## Drosophila melanogaster Dmel\CG42371, GH19557p

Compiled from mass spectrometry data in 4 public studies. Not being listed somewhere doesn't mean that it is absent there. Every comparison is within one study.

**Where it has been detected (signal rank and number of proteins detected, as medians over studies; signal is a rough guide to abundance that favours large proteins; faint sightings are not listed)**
flight muscle: #1200 of 2200 (1 study)
larva: #2100 of 5100 (2 studies, 1500 to 2600)
prepupa: #2500 of 6900 (1 study)

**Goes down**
P. entomophila infection (6 h) vs uninfected — dissected guts of adult male Drosophila melanogaster — 1.5x (n=5)
P. entomophila infection (16 h) vs uninfected — dissected guts of adult male Drosophila melanogaster — 2.1x (n=5)
P. entomophila infection (16 h) vs uninfected — dissected guts of adult female Drosophila melanogaster — 2.5x (n=5)